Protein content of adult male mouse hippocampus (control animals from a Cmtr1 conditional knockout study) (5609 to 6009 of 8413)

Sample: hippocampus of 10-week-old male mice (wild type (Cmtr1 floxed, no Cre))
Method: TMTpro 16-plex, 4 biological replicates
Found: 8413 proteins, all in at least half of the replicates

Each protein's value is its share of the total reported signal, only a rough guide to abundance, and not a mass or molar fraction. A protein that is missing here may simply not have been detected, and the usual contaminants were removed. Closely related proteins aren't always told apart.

Tmem209 (Transmembrane protein 209): 15 ppm; Mepce (7SK snRNA methylphosphate capping enzyme): 15 ppm; Gm50364 (Immediate early response 3-interacting protein 1): 15 ppm; Mapk14 (Mitogen-activated protein kinase 14): 15 ppm; Fzd2 (Frizzled-2): 15 ppm; Slc15a4 (Solute carrier family 15 member 4): 15 ppm; Exosc10 (Exosome complex component 10): 15 ppm; Retreg3 (Reticulophagy regulator 3): 15 ppm; Yy1 (Transcriptional repressor protein YY1): 15 ppm; Slc35b1 (Solute carrier family 35 member B1): 15 ppm; Slc25a53 (Solute carrier family 25, member 53): 15 ppm; Lysmd2 (LysM and putative peptidoglycan-binding domain-containing protein 2): 15 ppm; Rel (Proto-oncogene c-Rel): 15 ppm; Rnf114 (E3 ubiquitin-protein ligase RNF114): 15 ppm; Jmjd1c (Probable JmjC domain-containing histone demethylation protein 2C): 15 ppm; Slc38a2 (Sodium-coupled neutral amino acid symporter 2): 15 ppm; Xrcc5 (X-ray repair cross-complementing protein 5): 15 ppm; Man1a1 (Mannosyl-oligosaccharide 1,2-alpha-mannosidase IA): 15 ppm; Ighg2b (Immunoglobulin heavy constant gamma 2B): 15 ppm; Terf2 (Telomeric repeat-binding factor): 15 ppm.
Tab1 (TGF-beta-activated kinase 1 and MAP3K7-binding protein 1): 15 ppm; Emsy (BRCA2-interacting transcriptional repressor EMSY): 15 ppm; Nelfa (Negative elongation factor A): 15 ppm; Plek (Pleckstrin): 15 ppm; Gtf2h2 (General transcription factor IIH subunit 2): 15 ppm; Shf (SH2 domain-containing adapter protein F): 15 ppm; Gon4l (GON-4-like protein): 15 ppm; Ube2d1 (Ubiquitin-conjugating enzyme E2 D1): 15 ppm; Tulp4 (Tubby-related protein 4): 15 ppm; Slc22a17 (Solute carrier family 22 member 17): 15 ppm; Gpam (Glycerol-3-phosphate acyltransferase 1, mitochondrial): 15 ppm; Hacd2 (Very-long-chain (3R)-3-hydroxyacyl-CoA dehydratase 2): 15 ppm; Pgr (Progesterone receptor): 15 ppm; Capn10 (Calpain-10): 15 ppm; Ncbp3 (Nuclear cap-binding protein subunit 3): 15 ppm; Ubqln4 (Ubiquilin-4): 15 ppm; Arl10 (ADP-ribosylation factor-like protein 10): 15 ppm; Exosc7 (Exosome complex exonuclease RRP42): 15 ppm; Nab2 (NGFI-A-binding protein 2): 15 ppm; Trim67 (Tripartite motif-containing protein 67): 15 ppm.
Gab2 (GRB2-associated-binding protein 2): 15 ppm; Ppp2r1b (Serine/threonine-protein phosphatase 2A 65 kDa regulatory subunit A beta isoform): 15 ppm; Dusp23 (Dual specificity protein phosphatase 23): 15 ppm; Gm45785 (Predicted gene 45785): 15 ppm; Ndufb2 (NADH dehydrogenase [ubiquinone] 1 beta subcomplex subunit 2, mitochondrial): 15 ppm; Golm1 (Golgi membrane protein 1): 15 ppm; Pnpo (Pyridoxine-5'-phosphate oxidase): 15 ppm; Timp2 (Metalloproteinase inhibitor 2): 15 ppm; Rabep2 (Rab GTPase-binding effector protein 2): 15 ppm; Mpv17 (Protein Mpv17): 14 ppm; Myl9 (Myosin regulatory light polypeptide 9): 14 ppm; Med17 (Mediator of RNA polymerase II transcription subunit 17): 14 ppm; Srd5a3 (Polyprenal reductase): 14 ppm; Dtd2 (D-aminoacyl-tRNA deacylase 2): 14 ppm; Limk2 (LIM domain kinase 2): 14 ppm; Tlr3 (Toll-like receptor 3): 14 ppm; Trpc4ap (Short transient receptor potential channel 4-associated protein): 14 ppm; Nat8f1 (N-acetyltransferase 8F1): 14 ppm; Ubl5 (Ubiquitin-like protein 5): 14 ppm; Kcnc2 (Voltage-gated potassium channel KCNC2): 14 ppm.
Amfr (E3 ubiquitin-protein ligase AMFR): 14 ppm; Cog8 (Conserved oligomeric Golgi complex subunit 8): 14 ppm; Pdf (Peptide deformylase, mitochondrial): 14 ppm; Slc6a2 (Sodium-dependent noradrenaline transporter): 14 ppm; Mtres1 (Mitochondrial transcription rescue factor 1): 14 ppm; Ccdc85a (Coiled-coil domain-containing protein 85A): 14 ppm; Lancl3 (LanC-like protein 3): 14 ppm; Ciao1 (Probable cytosolic iron-sulfur protein assembly protein CIAO1): 14 ppm; Mrc1 (Macrophage mannose receptor 1): 14 ppm; Ephb6 (Ephrin type-B receptor 6): 14 ppm; Colec12 (Collectin-12): 14 ppm; N4bp1 (NEDD4-binding protein 1): 14 ppm; Sos2 (Son of sevenless homolog 2): 14 ppm; Ugcg (Ceramide glucosyltransferase): 14 ppm; Rell2 (RELT-like 2): 14 ppm; Adam9 (Disintegrin and metalloproteinase domain-containing protein 9): 14 ppm; Nosip (Nitric oxide synthase-interacting protein): 14 ppm; Itih1 (Inter-alpha-trypsin inhibitor heavy chain H1): 14 ppm; Pars2 (Probable proline--tRNA ligase, mitochondrial): 14 ppm; Pet100 (Protein PET100 homolog, mitochondrial): 14 ppm.
Rasip1 (Ras-interacting protein 1): 14 ppm; Hpf1 (Histone PARylation factor 1): 14 ppm; Zfp280d (Zinc finger protein 280D): 14 ppm; Nr2c2 (Nuclear receptor subfamily 2 group C member 2): 14 ppm; Renbp (N-acylglucosamine 2-epimerase): 14 ppm; Ndc1 (Nucleoporin NDC1): 14 ppm; Commd5 (COMM domain-containing protein 5): 14 ppm; Rpgr (X-linked retinitis pigmentosa GTPase regulator): 14 ppm; Cacfd1 (Calcium channel flower homolog): 14 ppm; Smurf2 (E3 ubiquitin-protein ligase SMURF2): 14 ppm; Mrto4 (mRNA turnover protein 4 homolog): 14 ppm; Ccdc50 (Coiled-coil domain-containing protein 50): 14 ppm; Arc (Activity-regulated cytoskeleton-associated protein): 14 ppm; Esf1 (ESF1 homolog): 14 ppm; Smad1 (Mothers against decapentaplegic homolog 1): 14 ppm; Vps37b (Vacuolar protein sorting-associated protein 37B): 14 ppm; Zdbf2 (DBF4-type zinc finger-containing protein 2 homolog): 14 ppm; Znf143 (Zinc finger protein 143): 14 ppm; Mettl3 (N(6)-adenosine-methyltransferase catalytic subunit METTL3): 14 ppm; Lyplal1 (Lysophospholipase-like protein 1): 14 ppm.
Slc35a4 (Probable UDP-sugar transporter protein SLC35A4): 14 ppm; Vstm2l (V-set and transmembrane domain-containing protein 2-like protein): 14 ppm; Eef1akmt1 (EEF1A lysine methyltransferase 1): 14 ppm; Extl3 (Exostoses (Multiple)-like 3): 14 ppm; Nrf1 (Nrf1 protein): 14 ppm; Nfx1 (Transcriptional repressor NF-X1): 14 ppm; Bccip (BRCA2 and CDKN1A-interacting protein): 14 ppm; Adgre5 (Adhesion G protein-coupled receptor E5): 14 ppm; Tut4 (Terminal uridylyltransferase 4): 14 ppm; Lgi4 (Leucine-rich repeat LGI family member 4): 14 ppm; Svop (Synaptic vesicle 2-related protein): 14 ppm; Hrg (Histidine-rich glycoprotein): 14 ppm; Acot4 (Peroxisomal succinyl-coenzyme A thioesterase): 14 ppm; Foxo1 (Forkhead box protein O1): 14 ppm; Fzd1 (Frizzled-1): 14 ppm; Pllp (Plasmolipin): 14 ppm; Col18a1 (Collagen alpha-1(XVIII) chain): 14 ppm; Nle1 (Notchless protein homolog 1): 14 ppm; Usp38 (Ubiquitin carboxyl-terminal hydrolase 38): 14 ppm; Sypl (Synaptophysin-like protein): 14 ppm.
Panx2 (Pannexin-2): 14 ppm; Ripor2 (Rho family-interacting cell polarization regulator 2): 14 ppm; Pdcl3 (Phosducin-like protein 3): 14 ppm; Fam98a (Protein FAM98A): 14 ppm; Fmo1 (Flavin-containing monooxygenase 1): 14 ppm; Prelp (Prolargin): 14 ppm; S100a16 (Protein S100-A16): 14 ppm; Cul7 (Cullin-7): 14 ppm; Dhrs13 (Dehydrogenase/reductase SDR family member 13): 14 ppm; Lrrc24 (Leucine-rich repeat-containing protein 24): 14 ppm; Zdhhc17 (Palmitoyltransferase ZDHHC17): 14 ppm; Dpy19l4 (Probable C-mannosyltransferase DPY19L4): 14 ppm; Phospho2 (Pyridoxal phosphate phosphatase PHOSPHO2): 14 ppm; Chmp3 (Charged multivesicular body protein 3): 14 ppm; Wdr6 (tRNA (34-2'-O)-methyltransferase regulator WDR6): 14 ppm; Col1a2 (Collagen alpha-2(I) chain): 14 ppm; Tgfb1i1 (Transforming growth factor beta-1-induced transcript 1 protein): 14 ppm; Tinagl1 (Tubulointerstitial nephritis antigen-like): 14 ppm; Mmgt1 (ER membrane protein complex subunit 5): 14 ppm; D3Ertd751e (UPF0462 protein C4orf33 homolog): 14 ppm.
Tmem19 (Transmembrane protein 19): 14 ppm; Ap1s2 (AP-1 complex subunit sigma-2): 14 ppm; Apbb2 (Amyloid beta precursor protein binding family B member 2): 14 ppm; Mup8 (Major urinary protein 5): 14 ppm; Elac1 (Zinc phosphodiesterase ELAC protein 1): 14 ppm; Klhl11 (Kelch-like protein 11): 14 ppm; Cavin2 (Caveolae-associated protein 2): 14 ppm; Frs3 (Fibroblast growth factor receptor substrate 3): 14 ppm; Mphosph8 (M-phase phosphoprotein 8): 14 ppm; Ptprm (Protein-tyrosine-phosphatase): 14 ppm; Rbm45 (RNA-binding protein 45): 14 ppm; Pcnp (PEST proteolytic signal-containing nuclear protein): 14 ppm; Ice1 (Little elongation complex subunit 1): 14 ppm; Znf771 (Zinc finger protein 771): 14 ppm; Vezt (Vezatin): 14 ppm; Rgl2 (Ral guanine nucleotide dissociation stimulator-like 2): 14 ppm; Ndst4 (Bifunctional heparan sulfate N-deacetylase/N-sulfotransferase 4): 14 ppm; Msmo1 (Methylsterol monooxygenase 1): 14 ppm; Men1 (Menin): 14 ppm; R3hcc1l (Coiled-coil domain-containing protein R3HCC1L): 14 ppm.
Soat1 (Sterol O-acyltransferase 1): 14 ppm; Sod3 (Extracellular superoxide dismutase [Cu-Zn]): 14 ppm; Gjb6 (Gap junction beta-6 protein): 14 ppm; Telo2 (Telomere length regulation protein TEL2 homolog): 14 ppm; Slc27a2 (Long-chain fatty acid transport protein 2): 14 ppm; Nt5e (5'-nucleotidase): 13 ppm; Klhl26 (Kelch-like protein 26): 13 ppm; Pcdhga11 (Protocadherin gamma A11): 13 ppm; Abca6 (ATP-binding cassette sub-family A member 6): 13 ppm; Zap70 (Tyrosine-protein kinase ZAP-70): 13 ppm; Cdk5r2 (Cyclin-dependent kinase 5 activator 2): 13 ppm; Golim4 (Golgi integral membrane protein 4): 13 ppm; Serinc3 (Serine incorporator 3): 13 ppm; Setd2 (Histone-lysine N-methyltransferase SETD2): 13 ppm; Ldlr (Low-density lipoprotein receptor): 13 ppm; Lrfn5 (Leucine-rich repeat and fibronectin type-III domain-containing protein 5): 13 ppm; Pdlim1 (PDZ and LIM domain protein 1): 13 ppm; Dcx (Dcx protein): 13 ppm; Smarcd2 (SWI/SNF-related matrix-associated actin-dependent regulator of chromatin subfamily D member 2): 13 ppm; Ube2g2 (Ubiquitin-conjugating enzyme E2 G2): 13 ppm.
Mgat5 (Alpha-1,6-mannosylglycoprotein 6-beta-N-acetylglucosaminyltransferase A): 13 ppm; Tapt1 (Transmembrane anterior posterior transformation protein 1): 13 ppm; Gstm6 (Glutathione S-transferase Mu 6): 13 ppm; Grm8 (Glutamate receptor, metabotropic 8): 13 ppm; Med20 (Mediator of RNA polymerase II transcription subunit 20): 13 ppm; Itih4 (Inter alpha-trypsin inhibitor, heavy chain 4): 13 ppm; Asic1 (Acid-sensing ion channel 1): 13 ppm; Selenom (Selenoprotein M): 13 ppm; Ptpn6 (Tyrosine-protein phosphatase non-receptor type 6): 13 ppm; Casq2 (Calsequestrin-2): 13 ppm; Lsm12 (Protein LSM12): 13 ppm; Nfkb1 (Nuclear factor NF-kappa-B p105 subunit): 13 ppm; Cmip (C-Maf-inducing protein): 13 ppm; Gpr89 (Golgi pH regulator): 13 ppm; Ccdc141 (Coiled-coil domain-containing protein 141): 13 ppm; Tspan14 (Tetraspanin-14): 13 ppm; Keap1 (Kelch-like ECH-associated protein 1): 13 ppm; Ube2a (Ubiquitin-conjugating enzyme E2 A): 13 ppm; Trp53i11 (Tumor protein p53-inducible protein 11): 13 ppm; Srpk1 (SRSF protein kinase 1): 13 ppm.
Gnb4 (Guanine nucleotide-binding protein subunit beta-4): 13 ppm; Lpcat4 (Lysophospholipid acyltransferase LPCAT4): 13 ppm; Tgfbi (Transforming growth factor-beta-induced protein ig-h3): 13 ppm; Hdhd5 (Haloacid dehalogenase-like hydrolase domain-containing 5): 13 ppm; Ctbs (Di-N-acetylchitobiase): 13 ppm; Ip6k1 (Inositol hexakisphosphate kinase 1): 13 ppm; Zc3hav1 (Zinc finger CCCH-type antiviral protein 1): 13 ppm; Fbxo42 (F-box only protein 42): 13 ppm; Afap1 (Actin filament-associated protein 1): 13 ppm; Tbc1d8 (TBC1 domain family member 8): 13 ppm; Fbxo45 (F-box/SPRY domain-containing protein 1): 13 ppm; Snapin (SNARE-associated protein Snapin): 13 ppm; Dvl3 (Segment polarity protein dishevelled homolog DVL-3): 13 ppm; Ndfip1 (NEDD4 family-interacting protein 1): 13 ppm; Nuak1 (NUAK family SNF1-like kinase 1): 13 ppm; Nr1d1 (Nuclear receptor subfamily 1 group D member 1): 13 ppm; Tmem178b (Transmembrane protein 178B): 13 ppm; Hspb8 (Heat shock protein beta-8): 13 ppm; Pxmp2 (Peroxisomal membrane protein 2): 13 ppm; Mid1ip1 (Mid1-interacting protein 1): 13 ppm.
Pgap1 (GPI inositol-deacylase): 13 ppm; Ftsj3 (pre-rRNA 2'-O-ribose RNA methyltransferase FTSJ3): 13 ppm; Cnnm4 (Metal transporter CNNM4): 13 ppm; Raver1 (Ribonucleoprotein PTB-binding 1): 13 ppm; Ap3s2 (AP-3 complex subunit sigma-2): 13 ppm; Snx13 (Sorting nexin-13): 13 ppm; Mrpl51 (Large ribosomal subunit protein mL51): 13 ppm; Aifm2 (Ferroptosis suppressor protein 1): 13 ppm; Ighmbp2 (DNA-binding protein SMUBP-2): 13 ppm; Ccdc85b (Coiled-coil domain-containing protein 85B): 13 ppm; Cep131 (Centrosomal protein of 131 kDa): 13 ppm; Btbd10 (BTB/POZ domain-containing protein 10): 13 ppm; Tspan6 (Tetraspanin): 13 ppm; Ctdspl2 (CTD small phosphatase-like protein 2): 13 ppm; Vhl (von Hippel-Lindau disease tumor suppressor): 13 ppm; Traf6 (TNF receptor-associated factor 6): 13 ppm; P0C913 (Overexpressed in colon carcinoma 1 protein homolog): 13 ppm; Stambpl1 (AMSH-like protease): 13 ppm; Wipi1 (WD repeat domain phosphoinositide-interacting protein 1): 13 ppm; Raf1 (RAF proto-oncogene serine/threonine-protein kinase): 13 ppm.
Odf2 (Outer dense fiber protein 2): 13 ppm; Bet1 (BET1 homolog): 13 ppm; Cyp20a1 (Cytochrome P450 20A1): 13 ppm; Cln8 (Protein CLN8): 13 ppm; Castor2 (Cytosolic arginine sensor for mTORC1 subunit 2): 13 ppm; Fkbpl (FK506-binding protein-like): 13 ppm; Mrpl14 (Large ribosomal subunit protein uL14m): 13 ppm; Kif13b (Kinesin family member 13B): 13 ppm; Ece2 (Endothelin-converting enzyme 2): 13 ppm; Commd9 (COMM domain-containing protein 9): 13 ppm; Mast2 (Non-specific serine/threonine protein kinase): 13 ppm; Elapor1 (Endosome/lysosome-associated apoptosis and autophagy regulator 1): 13 ppm; Rpl22l1 (Ribosomal protein eL22-like 1): 13 ppm; Ighm (Immunoglobulin heavy constant mu): 13 ppm; Wdr59 (GATOR2 complex protein WDR59): 13 ppm; Gbp9 (Guanylate-binding protein 9): 13 ppm; Slc5a3 (Sodium/myo-inositol cotransporter): 13 ppm; Matk (Tyrosine-protein kinase): 13 ppm; Tprn (Taperin): 13 ppm; Trmt2a (tRNA (uracil-5-)-methyltransferase homolog A): 13 ppm.
Mrpl22 (Large ribosomal subunit protein uL22m): 13 ppm; Sec14l3 (SEC14-like 3 (S. cerevisiae)): 13 ppm; Cdadc1 (Cytidine and dCMP deaminase domain-containing protein 1): 13 ppm; Plat (Tissue-type plasminogen activator): 13 ppm; Zcchc17 (Zinc finger CCHC domain-containing protein 17): 13 ppm; Mre11 (Double-strand break repair protein MRE11): 13 ppm; Khk (Ketohexokinase): 13 ppm; Kpna2 (Importin subunit alpha-1): 13 ppm; Cfap298 (Cilia- and flagella-associated protein 298): 13 ppm; Nelfe (Negative elongation factor E): 13 ppm; Ids (Iduronate 2-sulfatase): 13 ppm; Ror1 (Inactive tyrosine-protein kinase transmembrane receptor ROR1): 13 ppm; Focad (Focadhesin): 13 ppm; Polr3c (DNA-directed RNA polymerase III subunit RPC3): 13 ppm; Tcp11l2 (T-complex protein 11-like protein 2): 13 ppm; Znrd2 (Protein ZNRD2): 13 ppm; Zc3h7a (Zinc finger CCCH type-containing 7 A): 13 ppm; Kmt2d ([Histone H3]-lysine(4) N-trimethyltransferase): 13 ppm; Atpaf2 (ATP synthase mitochondrial F1 complex assembly factor 2): 13 ppm; Bloc1s4 (Biogenesis of lysosome-related organelles complex 1 subunit 4): 13 ppm.
Ubap2 (Ubiquitin-associated protein 2): 12 ppm; Diablo (Diablo IAP-binding mitochondrial protein): 12 ppm; Rint1 (RAD50-interacting protein 1): 12 ppm; Mlip (Muscular LMNA-interacting protein): 12 ppm; Kirrel3 (Kin of IRRE-like protein 3): 12 ppm; Rgs19 (Regulator of G-protein-signaling 19): 12 ppm; Eef1akmt2 (EEF1A lysine methyltransferase 2): 12 ppm; Timm8b (Mitochondrial import inner membrane translocase subunit Tim8 B): 12 ppm; Ankrd27 (Ankyrin repeat domain-containing protein 27): 12 ppm; Egr3 (Early growth response protein 3): 12 ppm; Rbm27 (RNA-binding protein 27): 12 ppm; Faim2 (Protein lifeguard 2): 12 ppm; Slc12a4 (Solute carrier family 12 member 4): 12 ppm; Tmem186 (Transmembrane protein 186): 12 ppm; Gpatch8 (G patch domain-containing protein 8): 12 ppm; Lum (Lumican): 12 ppm; Wdtc1 (WD and tetratricopeptide repeats protein 1): 12 ppm; Lgals1 (Galectin-1): 12 ppm; Ralgps2 (Ras-specific guanine nucleotide-releasing factor RalGPS2): 12 ppm; Slirp (SRA stem-loop-interacting RNA-binding protein, mitochondrial): 12 ppm.
Stard10 (START domain-containing protein 10): 12 ppm; Rapgefl1 (Rap guanine nucleotide exchange factor-like 1): 12 ppm; Rpa2 (Replication protein A 32 kDa subunit): 12 ppm; Osbpl3 (Oxysterol-binding protein): 12 ppm; Dcaf1 (DDB1- and CUL4-associated factor 1): 12 ppm; B4gat1 (Beta-1,4-glucuronyltransferase 1): 12 ppm; Lpin2 (Phosphatidate phosphatase LPIN2): 12 ppm; Supt20 (SPT20 SAGA complex component): 12 ppm; Ppp2r2b (Serine/threonine-protein phosphatase 2A 55 kDa regulatory subunit B): 12 ppm; Tradd (Tumor necrosis factor receptor type 1-associated DEATH domain protein): 12 ppm; Abhd17c (Alpha/beta hydrolase domain-containing protein 17C): 12 ppm; Gtf2e2 (General transcription factor IIE subunit 2): 12 ppm; Cabin1 (Calcineurin-binding protein 1): 12 ppm; Tdg (G/T mismatch-specific thymine DNA glycosylase): 12 ppm; Dtnb (Dystrobrevin beta): 12 ppm; Nfrkb (Nuclear factor related to kappa-B-binding protein): 12 ppm; Kcna3 (Potassium voltage-gated channel subfamily A member 3): 12 ppm; Zkscan1 (Zinc finger protein with KRAB and SCAN domains 1): 12 ppm; Fbxo31 (F-box only protein 31): 12 ppm; Grwd1 (Glutamate-rich WD repeat-containing protein 1): 12 ppm.
Kctd2 (BTB/POZ domain-containing protein KCTD2): 12 ppm; Tefm (Transcription elongation factor, mitochondrial): 12 ppm; Arid4a (AT-rich interactive domain-containing protein 4A): 12 ppm; Ulk1 (Serine/threonine-protein kinase): 12 ppm; Rnaseh2a (Ribonuclease): 12 ppm; St3gal5 (Lactosylceramide alpha-2,3-sialyltransferase): 12 ppm; Mrpl10 (Large ribosomal subunit protein uL10m): 12 ppm; Smpdl3a (Cyclic GMP-AMP phosphodiesterase SMPDL3A): 12 ppm; Txndc17 (Thioredoxin domain-containing protein 17): 12 ppm; Hlcs (Biotin--protein ligase): 12 ppm; Slc9a2 (Sodium/hydrogen exchanger 2): 12 ppm; Dnajc27 (DnaJ homolog subfamily C member 27): 12 ppm; Ccs (Copper chaperone for superoxide dismutase): 12 ppm; Sybu (Syntabulin): 12 ppm; Slc13a5 (Na(+)/citrate cotransporter): 12 ppm; Amz2 (Archaemetzincin-2): 12 ppm; Zfr2 (Zinc finger RNA-binding protein 2): 12 ppm; Ptbp3 (Polypyrimidine tract-binding protein 3): 12 ppm; Ptgr1 (Prostaglandin reductase 1): 12 ppm; Papola (Poly(A) polymerase alpha): 12 ppm.
Fbxl4 (F-box/LRR-repeat protein 4): 12 ppm; Pop1 (Processing of precursor 1, ribonuclease P/MRP family, (S. cerevisiae)): 12 ppm; Arhgap33 (Rho GTPase-activating protein 33): 12 ppm; Sppl2a (Signal peptide peptidase-like 2A): 12 ppm; Tia1 (Cytotoxic granule associated RNA binding protein TIA1): 12 ppm; Spag7 (Sperm-associated antigen 7): 12 ppm; Helz (Probable helicase with zinc finger domain): 12 ppm; Ift46 (Intraflagellar transport protein 46 homolog): 12 ppm; Usp22 (Ubiquitin carboxyl-terminal hydrolase 22): 12 ppm; Smc2 (Structural maintenance of chromosomes protein 2): 12 ppm; Tnfaip3 (Tumor necrosis factor alpha-induced protein 3): 12 ppm; Chst2 (Carbohydrate sulfotransferase 2): 12 ppm; Klhdc7a (Kelch domain-containing protein 7A): 12 ppm; Ndn (Necdin): 12 ppm; Cd99l2 (CD99 antigen-like protein 2): 12 ppm; Nol9 (Polynucleotide 5'-hydroxyl-kinase NOL9): 12 ppm; Zfand2b (AN1-type zinc finger protein 2B): 12 ppm; Ciao3 (Cytosolic iron-sulfur assembly component 3): 12 ppm; Pcdhga3 (Protocadherin gamma A3): 12 ppm; Rhpn2 (Rhophilin-2): 12 ppm.
Adora1 (Adenosine receptor A1): 12 ppm; Pigg (GPI ethanolamine phosphate transferase 2): 12 ppm; Mrpl32 (Large ribosomal subunit protein bL32m): 12 ppm; Bcl9 (B-cell CLL/lymphoma 9 protein): 12 ppm; Znf330 (Zinc finger protein 330): 12 ppm; Nob1 (RNA-binding protein NOB1): 12 ppm; Tmem201 (Transmembrane protein 201): 12 ppm; Fez1 (Fasciculation and elongation protein zeta-1): 12 ppm; Sptlc1 (Serine palmitoyltransferase 1): 12 ppm; Retsat (All-trans-retinol 13,14-reductase): 12 ppm; Bmpr1b (Bone morphogenetic protein receptor type-1B): 12 ppm; Ercc3 (General transcription and DNA repair factor IIH helicase/translocase subunit XPB): 12 ppm; Rab3d (Ras-related protein Rab-3D): 12 ppm; Ints15 (Integrator complex subunit 15): 12 ppm; Smarca1 (SWI/SNF-related matrix-associated actin-dependent regulator of chromatin subfamily A member 1): 12 ppm; Mrpl24 (Large ribosomal subunit protein uL24m): 12 ppm; Grb14 (Growth factor receptor-bound protein 14): 12 ppm; Hook2 (Protein Hook homolog 2): 12 ppm; Slc30a7 (Zinc transporter 7): 12 ppm; Fam163b (Protein FAM163B): 12 ppm.
Gpn1 (GPN-loop GTPase 1): 12 ppm; Ift80 (Intraflagellar transport protein 80 homolog): 12 ppm; Dao (D-amino-acid oxidase): 12 ppm; Pes1 (Pescadillo homolog): 12 ppm; Pcbp4 (Poly(rC)-binding protein 4): 12 ppm; Fbxo9 (F-box only protein 9): 12 ppm; Peli1 (E3 ubiquitin-protein ligase pellino homolog 1): 12 ppm; Lrrc75a (Leucine-rich repeat-containing protein 75A): 12 ppm; Samd4 (Sterile alpha motif domain-containing 4): 12 ppm; Scap (Sterol regulatory element-binding protein cleavage-activating protein): 12 ppm; Ssu72 (RNA polymerase II subunit A C-terminal domain phosphatase SSU72): 12 ppm; Asphd1 (Aspartate beta-hydroxylase domain-containing protein 1): 12 ppm; Scamp2 (Secretory carrier-associated membrane protein 2): 12 ppm; Pacc1 (Proton-activated chloride channel): 12 ppm; Bbs1 (BBSome complex member BBS1): 12 ppm; Rnf121 (E3 ubiquitin ligase Rnf121): 12 ppm; Nubp1 (Cytosolic Fe-S cluster assembly factor NUBP1): 12 ppm; Slc7a3 (Cationic amino acid transporter 3): 11 ppm; Ap4m1 (AP-4 complex subunit mu-1): 11 ppm; Rhbdf1 (Inactive rhomboid protein 1): 11 ppm.
Cfap44 (Cilia- and flagella-associated protein 44): 11 ppm.